**Equus caballus STAT3, Signal transducer and activator of transcription**

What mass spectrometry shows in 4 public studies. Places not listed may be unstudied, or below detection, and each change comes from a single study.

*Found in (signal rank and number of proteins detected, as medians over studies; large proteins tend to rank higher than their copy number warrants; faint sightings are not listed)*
synovial fluid | rank 210 of 670 (1 study)
deep digital flexor tendon | rank 1000 of 3900 (1 study)
superficial digital flexor tendon | rank 1200 of 4600 (1 study)
common digital extensor tendon | rank 1200 of 3800 (1 study)
right atrium | rank 1800 of 4800 (1 study)
left atrium | rank 1800 of 4500 (1 study)
right ventricle | rank 1900 of 4600 (1 study)
myofibroblasts | rank 1600 of 3200 (1 study)
left ventricle | rank 2000 of 4500 (1 study)